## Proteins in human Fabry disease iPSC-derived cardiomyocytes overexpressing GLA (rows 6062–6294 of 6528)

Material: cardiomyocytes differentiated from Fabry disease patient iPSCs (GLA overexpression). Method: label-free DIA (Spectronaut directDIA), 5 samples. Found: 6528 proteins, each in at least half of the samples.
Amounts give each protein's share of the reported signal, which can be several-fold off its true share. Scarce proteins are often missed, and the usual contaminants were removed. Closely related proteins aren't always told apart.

| rank | gene name | protein | abundance (ppm) |
| --- | --- | --- | --- |
| 6062 | MED28 | Mediator of RNA polymerase II transcription subunit 28 | 3.6 |
| 6063 | BAZ1A | Bromodomain adjacent to zinc finger domain protein 1A | 3.6 |
| 6064 | CNK3/IPCEF1/CNKSR3 | CNK3/IPCEF1 fusion protein | 3.6 |
| 6065 | PBX2 | Pre-B-cell leukemia transcription factor 2 | 3.6 |
| 6066 | POLA2 | DNA polymerase alpha subunit B | 3.6 |
| 6067 | RMDN2 | Regulator of microtubule dynamics protein 2 | 3.6 |
| 6068 | MTMR14 | Phosphatidylinositol-3,5-bisphosphate 3-phosphatase MTMR14 | 3.6 |
| 6069 | GIGYF1 | GRB10-interacting GYF protein 1 | 3.6 |
| 6070 | TMEM38B | Trimeric intracellular cation channel type B | 3.6 |
| 6071 | SZT2 | KICSTOR complex protein SZT2 | 3.6 |
| 6072 | MTHFD2L | Bifunctional methylenetetrahydrofolate dehydrogenase/cyclohydrolase 2, mitochondrial | 3.6 |
| 6073 | ARG1 | Arginase-1 | 3.6 |
| 6074 | GPX3 | Glutathione peroxidase 3 | 3.6 |
| 6075 | LRIG1 | Leucine-rich repeats and immunoglobulin-like domains protein 1 | 3.6 |
| 6076 | PIP5K1C | Phosphatidylinositol 4-phosphate 5-kinase type-1 gamma | 3.6 |
| 6077 | NDOR1 | NADPH-dependent diflavin oxidoreductase 1 | 3.6 |
| 6078 | DMWD | Dystrophia myotonica WD repeat-containing protein | 3.6 |
| 6079 | ATP7B | Copper-transporting ATPase 2 | 3.6 |
| 6080 | CASP2 | Caspase-2 | 3.6 |
| 6081 | DNMT3B | DNA (cytosine-5)-methyltransferase 3B | 3.6 |
| 6082 | EHMT2 | Histone-lysine N-methyltransferase EHMT2 | 3.6 |
| 6083 | ABHD4 | (Lyso)-N-acylphosphatidylethanolamine lipase | 3.6 |
| 6084 | COQ7 | NADPH-dependent 3-demethoxyubiquinone 3-hydroxylase, mitochondrial | 3.6 |
| 6085 | B3GNT2 | N-acetyllactosaminide beta-1,3-N-acetylglucosaminyltransferase 2 | 3.6 |
| 6086 | GLI2 | Zinc finger protein GLI2 | 3.6 |
| 6087 | MED22 | Mediator of RNA polymerase II transcription subunit 22 | 3.5 |
| 6088 | PITX2 | Pituitary homeobox 2 | 3.5 |
| 6089 | ZNF316 | Zinc finger protein 316 | 3.5 |
| 6090 | MTERF3 | Transcription termination factor 3, mitochondrial | 3.5 |
| 6091 | RSC1A1 | Regulatory solute carrier protein family 1 member 1 | 3.5 |
| 6092 | TIMELESS | Protein timeless homolog | 3.5 |
| 6093 | KDM2A | Lysine-specific demethylase 2A | 3.5 |
| 6094 | FGF12 | Fibroblast growth factor 12 | 3.5 |
| 6095 | HAUS6 | HAUS augmin-like complex subunit 6 | 3.5 |
| 6096 | RAPGEF6 | Rap guanine nucleotide exchange factor 6 | 3.5 |
| 6097 | TTPAL | Alpha-tocopherol transfer protein-like | 3.5 |
| 6098 | CDH6 | Cadherin-6 | 3.5 |
| 6099 | TRAPPC9 | Trafficking protein particle complex subunit 9 | 3.5 |
| 6100 | TBC1D7 | TBC1 domain family member 7 | 3.5 |
| 6101 | DNAL1 | Dynein axonemal light chain 1 | 3.5 |
| 6102 | RCOR2 | REST corepressor 2 | 3.5 |
| 6103 | PLCB1 | 1-phosphatidylinositol 4,5-bisphosphate phosphodiesterase beta-1 | 3.5 |
| 6104 | RCHY1 | RING finger and CHY zinc finger domain-containing protein 1 | 3.5 |
| 6105 | GDPD1 | Lysophospholipase D GDPD1 | 3.5 |
| 6106 | C6orf132 | Uncharacterized protein C6orf132 | 3.5 |
| 6107 | PGAP1 | GPI inositol-deacylase | 3.5 |
| 6108 | SMG6 | Telomerase-binding protein EST1A | 3.4 |
| 6109 | SMTN | Smoothelin | 3.4 |
| 6110 | HIRIP3 | HIRA-interacting protein 3 | 3.4 |
| 6111 | DHRS13 | Dehydrogenase/reductase SDR family member 13 | 3.4 |
| 6112 | PRMT7 | Protein arginine N-methyltransferase 7 | 3.4 |
| 6113 | INTS7 | Integrator complex subunit 7 | 3.4 |
| 6114 | TUSC1 | Tumor suppressor candidate gene 1 protein | 3.4 |
| 6115 | ITGA4 | Integrin alpha-4 | 3.4 |
| 6116 | MAP2 | Microtubule-associated protein 2 | 3.4 |
| 6117 | WNT11 | Protein Wnt-11 | 3.4 |
| 6118 | WHR1 | Winged helix repair factor 1 | 3.4 |
| 6119 | PYCR3 | Pyrroline-5-carboxylate reductase 3 | 3.4 |
| 6120 | RFX1 | MHC class II regulatory factor RFX1 | 3.4 |
| 6121 | APIP | Methylthioribulose-1-phosphate dehydratase | 3.4 |
| 6122 | TMEM102 | Transmembrane protein 102 | 3.4 |
| 6123 | L1RE1 | LINE-1 retrotransposable element ORF1 protein | 3.4 |
| 6124 | RPUSD2 | Pseudouridylate synthase RPUSD2 | 3.4 |
| 6125 | RHOQ | Rho-related GTP-binding protein RhoQ | 3.4 |
| 6126 | PTPRS | Receptor-type tyrosine-protein phosphatase S | 3.4 |
| 6127 | DCTN5 | Dynactin subunit 5 | 3.4 |
| 6128 | AP5Z1 | AP-5 complex subunit zeta-1 | 3.4 |
| 6129 | MAOA | Amine oxidase [flavin-containing] A | 3.4 |
| 6130 | NUDT6 | Nucleoside diphosphate-linked moiety X motif 6 | 3.4 |
| 6131 | UBAC2 | Ubiquitin-associated domain-containing protein 2 | 3.3 |
| 6132 | HECA | Headcase protein homolog | 3.3 |
| 6133 | KIAA1143 | Uncharacterized protein KIAA1143 | 3.3 |
| 6134 | COA5 | Cytochrome c oxidase assembly factor 5 | 3.3 |
| 6135 | CDAN1 | Codanin-1 | 3.3 |
| 6136 | PAN2 | PAN2-PAN3 deadenylation complex catalytic subunit PAN2 | 3.3 |
| 6137 | WDFY3 | WD repeat and FYVE domain-containing protein 3 | 3.3 |
| 6138 | DOCK4 | Dedicator of cytokinesis protein 4 | 3.3 |
| 6139 | CNNM3 | Metal transporter CNNM3 | 3.3 |
| 6140 | UBA7 | Ubiquitin-like modifier-activating enzyme 7 | 3.3 |
| 6141 | DHX34 | Probable ATP-dependent RNA helicase DHX34 | 3.3 |
| 6142 | LGI2 | Leucine-rich repeat LGI family member 2 | 3.3 |
| 6143 | SSC5D | Soluble scavenger receptor cysteine-rich domain-containing protein SSC5D | 3.3 |
| 6144 | RGS10 | Regulator of G-protein signaling 10 | 3.3 |
| 6145 | FBXL8 | F-box/LRR-repeat protein 8 | 3.3 |
| 6146 | MXRA8 | Matrix remodeling-associated protein 8 | 3.3 |
| 6147 | TAF5 | Transcription initiation factor TFIID subunit 5 | 3.3 |
| 6148 | TRIM32 | E3 ubiquitin-protein ligase TRIM32 | 3.3 |
| 6149 | MPP2 | MAGUK p55 subfamily member 2 | 3.2 |
| 6150 | CPTP | Ceramide-1-phosphate transfer protein | 3.2 |
| 6151 | ZNF787 | Zinc finger protein 787 | 3.2 |
| 6152 | ARHGAP31 | Rho GTPase-activating protein 31 | 3.2 |
| 6153 | MGAT4B | Alpha-1,3-mannosyl-glycoprotein 4-beta-N-acetylglucosaminyltransferase B | 3.2 |
| 6154 | NSD2 | Histone-lysine N-methyltransferase NSD2 | 3.2 |
| 6155 | RAPGEF1 | Rap guanine nucleotide exchange factor 1 | 3.2 |
| 6156 | LHFPL2 | LHFPL tetraspan subfamily member 2 protein | 3.2 |
| 6157 | CNOT6 | CCR4-NOT transcription complex subunit 6 | 3.2 |
| 6158 | TRMT61A | tRNA (adenine(58)-N(1))-methyltransferase catalytic subunit TRMT61A | 3.2 |
| 6159 | FAM169A | Soluble lamin-associated protein of 75 kDa | 3.2 |
| 6160 | CCDC85C | Coiled-coil domain-containing protein 85C | 3.2 |
| 6161 | SIK3 | Serine/threonine-protein kinase SIK3 | 3.2 |
| 6162 | USP9Y | Ubiquitin carboxyl-terminal hydrolase 9Y | 3.1 |
| 6163 | DDX31 | ATP-dependent DNA helicase DDX31 | 3.1 |
| 6164 | HOOK2 | Protein Hook homolog 2 | 3.1 |
| 6165 | MTRF1L | Peptide chain release factor 1-like, mitochondrial | 3.1 |
| 6166 | F13A1 | Coagulation factor XIII A chain | 3.1 |
| 6167 | PROX1 | Prospero homeobox protein 1 | 3.1 |
| 6168 | ZEB2 | Zinc finger E-box-binding homeobox 2 | 3.1 |
| 6169 | RGN | Regucalcin | 3.1 |
| 6170 | YJU2 | Splicing factor YJU2 | 3.1 |
| 6171 | POMGNT1 | Protein O-linked-mannose beta-1,2-N-acetylglucosaminyltransferase 1 | 3.1 |
| 6172 | NFKBIE | NF-kappa-B inhibitor epsilon | 3.1 |
| 6173 | ASB6 | Ankyrin repeat and SOCS box protein 6 | 3.1 |
| 6174 | VEZF1 | Vascular endothelial zinc finger 1 | 3.1 |
| 6175 | ABCA1 | Phospholipid-transporting ATPase ABCA1 | 3.1 |
| 6176 | ORC5 | Origin recognition complex subunit 5 | 3.1 |
| 6177 | APBB2 | Amyloid beta precursor protein binding family B member 2 | 3.1 |
| 6178 | WTAP | Pre-mRNA-splicing regulator WTAP | 3.1 |
| 6179 | GAS7 | Growth arrest-specific protein 7 | 3.1 |
| 6180 | SUCO | SUN domain-containing ossification factor | 3.1 |
| 6181 | CYP2U1 | Cytochrome P450 2U1 | 3.1 |
| 6182 | MAU2 | MAU2 chromatid cohesion factor homolog | 3.1 |
| 6183 | ATP11C | Phospholipid-transporting ATPase IG | 3.1 |
| 6184 | LTBP3 | Latent-transforming growth factor beta-binding protein 3 | 3.1 |
| 6185 | NDST1 | Bifunctional heparan sulfate N-deacetylase/N-sulfotransferase 1 | 3 |
| 6186 | GUCY1A2 | Guanylate cyclase soluble subunit alpha-2 | 3 |
| 6187 | ZNF330 | Zinc finger protein 330 | 3 |
| 6188 | PLIN2 | Perilipin-2 | 3 |
| 6189 | ASPN | Asporin | 3 |
| 6190 | PARP9 | Protein mono-ADP-ribosyltransferase PARP9 | 3 |
| 6191 | SAMD1 | Sterile alpha motif domain-containing protein 1 | 3 |
| 6192 | IRAK1 | Interleukin-1 receptor-associated kinase 1 | 3 |
| 6193 | TRAFD1 | TRAF-type zinc finger domain-containing protein 1 | 3 |
| 6194 | ZMAT3 | Zinc finger matrin-type protein 3 | 3 |
| 6195 | CTNNAL1 | Alpha-catulin | 3 |
| 6196 | SMIM13 | Small integral membrane protein 13 | 3 |
| 6197 | CORIN | Atrial natriuretic peptide-converting enzyme | 3 |
| 6198 | TIMP2 | Metalloproteinase inhibitor 2 | 3 |
| 6199 | WDR24 | GATOR2 complex protein WDR24 | 3 |
| 6200 | HPS6 | BLOC-2 complex member HPS6 | 3 |
| 6201 | IRAG1 | Inositol 1,4,5-triphosphate receptor associated 1 | 3 |
| 6202 | IBTK | Inhibitor of Bruton tyrosine kinase | 3 |
| 6203 | MIS12 | Protein MIS12 homolog | 3 |
| 6204 | FSD1 | Fibronectin type III and SPRY domain-containing protein 1 | 3 |
| 6205 | DGKQ | Diacylglycerol kinase theta | 3 |
| 6206 | KMT2B | Histone-lysine N-methyltransferase 2B | 3 |
| 6207 | PEX12 | Peroxisome assembly protein 12 | 3 |
| 6208 | LRRC39 | Leucine-rich repeat-containing protein 39 | 2.9 |
| 6209 | MRTFB | Myocardin-related transcription factor B | 2.9 |
| 6210 | HAUS1 | HAUS augmin-like complex subunit 1 | 2.9 |
| 6211 | ERCC5 | DNA excision repair protein ERCC-5 | 2.9 |
| 6212 | PMS1 | PMS1 protein homolog 1 | 2.9 |
| 6213 | EZH2 | Histone-lysine N-methyltransferase EZH2 | 2.9 |
| 6214 | SEMA4B | Semaphorin-4B | 2.9 |
| 6215 | GBA3 | Cytosolic beta-glucosidase | 2.9 |
| 6216 | MYCBP2 | E3 ubiquitin-protein ligase MYCBP2 | 2.9 |
| 6217 | RIF1 | Telomere-associated protein RIF1 | 2.9 |
| 6218 | ZNHIT6 | Box C/D snoRNA protein 1 | 2.9 |
| 6219 | VSNL1 | Visinin-like protein 1 | 2.9 |
| 6220 | SUPT7L | STAGA complex 65 subunit gamma | 2.8 |
| 6221 | WDSUB1 | WD repeat, SAM and U-box domain-containing protein 1 | 2.8 |
| 6222 | UNC13D | Protein unc-13 homolog D | 2.8 |
| 6223 | ANKIB1 | Ankyrin repeat and IBR domain-containing protein 1 | 2.8 |
| 6224 | MED14 | Mediator of RNA polymerase II transcription subunit 14 | 2.8 |
| 6225 | COA1 | Cytochrome c oxidase assembly factor 1 homolog | 2.8 |
| 6226 | VCPKMT | Protein N-lysine methyltransferase METTL21D | 2.8 |
| 6227 | BCL2L12 | Bcl-2-like protein 12 | 2.8 |
| 6228 | SNIP1 | Smad nuclear-interacting protein 1 | 2.8 |
| 6229 | TMEM209 | Transmembrane protein 209 | 2.8 |
| 6230 | RPS6KA1 | Ribosomal protein S6 kinase alpha-1 | 2.8 |
| 6231 | PLEKHO1 | Pleckstrin homology domain-containing family O member 1 | 2.8 |
| 6232 | GATAD1 | GATA zinc finger domain-containing protein 1 | 2.8 |
| 6233 | PLA2G4A | Cytosolic phospholipase A2 | 2.8 |
| 6234 | IRX4 | Iroquois-class homeodomain protein IRX-4 | 2.8 |
| 6235 | RDH10 | Retinol dehydrogenase 10 | 2.8 |
| 6236 | MYL11 | Myosin regulatory light chain 11 | 2.8 |
| 6237 | NFXL1 | NF-X1-type zinc finger protein NFXL1 | 2.8 |
| 6238 | PCNT | Pericentrin | 2.8 |
| 6239 | CASTOR1 | Cytosolic arginine sensor for mTORC1 subunit 1 | 2.7 |
| 6240 | COL16A1 | Collagen alpha-1(XVI) chain | 2.7 |
| 6241 | OGFOD2 | 2-oxoglutarate and iron-dependent oxygenase domain-containing protein 2 | 2.7 |
| 6242 | LRRC10 | Leucine-rich repeat-containing protein 10 | 2.7 |
| 6243 | TAOK3 | Serine/threonine-protein kinase TAO3 | 2.7 |
| 6244 | SLC39A6 | Zinc transporter ZIP6 | 2.7 |
| 6245 | HEATR6 | HEAT repeat-containing protein 6 | 2.7 |
| 6246 | ZNRF1 | E3 ubiquitin-protein ligase ZNRF1 | 2.7 |
| 6247 | ATP7A | Copper-transporting ATPase 1 | 2.7 |
| 6248 | KANK1 | KN motif and ankyrin repeat domain-containing protein 1 | 2.7 |
| 6249 | RALGAPA2 | Ral GTPase-activating protein subunit alpha-2 | 2.7 |
| 6250 | WDR59 | GATOR2 complex protein WDR59 | 2.7 |
| 6251 | AURKB | Aurora kinase B | 2.7 |
| 6252 | RSPRY1 | RING finger and SPRY domain-containing protein 1 | 2.7 |
| 6253 | ZFAND2B | AN1-type zinc finger protein 2B | 2.7 |
| 6254 | ECM1 | Extracellular matrix protein 1 | 2.7 |
| 6255 | ZHX2 | Zinc fingers and homeoboxes protein 2 | 2.6 |
| 6256 | NSMCE3 | Non-structural maintenance of chromosomes element 3 homolog | 2.6 |
| 6257 | ZNF830 | Zinc finger protein 830 | 2.6 |
| 6258 | ENPP1 | Ectonucleotide pyrophosphatase/phosphodiesterase family member 1 | 2.6 |
| 6259 | CDK2AP1 | Cyclin-dependent kinase 2-associated protein 1 | 2.6 |
| 6260 | HMCN1 | Hemicentin-1 | 2.6 |
| 6261 | PNPLA8 | Calcium-independent phospholipase A2-gamma | 2.6 |
| 6262 | ENOSF1 | Mitochondrial enolase superfamily member 1 | 2.6 |
| 6263 | EHBP1L1 | EH domain-binding protein 1-like protein 1 | 2.6 |
| 6264 | CNNM4 | Metal transporter CNNM4 | 2.6 |
| 6265 | USP35 | Ubiquitin carboxyl-terminal hydrolase 35 | 2.6 |
| 6266 | URB2 | Unhealthy ribosome biogenesis protein 2 homolog | 2.6 |
| 6267 | DNAJB12 | DnaJ homolog subfamily B member 12 | 2.6 |
| 6268 | MTMR10 | Myotubularin-related protein 10 | 2.6 |
| 6269 | MAP2K5 | Dual specificity mitogen-activated protein kinase kinase 5 | 2.6 |
| 6270 | VANGL2 | Vang-like protein 2 | 2.6 |
| 6271 | SUSD2 | Sushi domain-containing protein 2 | 2.6 |
| 6272 | SOWAHC | Ankyrin repeat domain-containing protein SOWAHC | 2.6 |
| 6273 | LIMK1 | LIM domain kinase 1 | 2.6 |
| 6274 | BCAS3 | BCAS3 microtubule associated cell migration factor | 2.6 |
| 6275 | ADAMTSL1 | ADAMTS-like protein 1 | 2.6 |
| 6276 | POLR3B | DNA-directed RNA polymerase III subunit RPC2 | 2.6 |
| 6277 | NSD3 | Histone-lysine N-methyltransferase NSD3 | 2.6 |
| 6278 | METTL17 | Ribosome assembly protein METTL17, mitochondrial | 2.6 |
| 6279 | EPG5 | Ectopic P granules protein 5 homolog | 2.6 |
| 6280 | HDAC5 | Histone deacetylase 5 | 2.6 |
| 6281 | RIOK3 | Serine/threonine-protein kinase RIO3 | 2.6 |
| 6282 | GPC3 | Glypican-3 | 2.5 |
| 6283 | SLC38A9 | Neutral amino acid transporter 9 | 2.5 |
| 6284 | WDR6 | tRNA (34-2'-O)-methyltransferase regulator WDR6 | 2.5 |
| 6285 | PPM1H | Protein phosphatase 1H | 2.5 |
| 6286 | PIAS1 | E3 SUMO-protein ligase PIAS1 | 2.5 |
| 6287 | SMYD3 | Histone-lysine N-methyltransferase SMYD3 | 2.5 |
| 6288 | ATF7 | Cyclic AMP-dependent transcription factor ATF-7 | 2.5 |
| 6289 | SENP7 | Sentrin-specific protease 7 | 2.5 |
| 6290 | TBC1D8 | TBC1 domain family member 8 | 2.5 |
| 6291 | STX17 | Syntaxin-17 | 2.5 |
| 6292 | SPEN | Msx2-interacting protein | 2.5 |
| 6293 | VANGL1 | Vang-like protein 1 | 2.5 |
| 6294 | GALNT6 | Polypeptide N-acetylgalactosaminyltransferase 6 | 2.5 |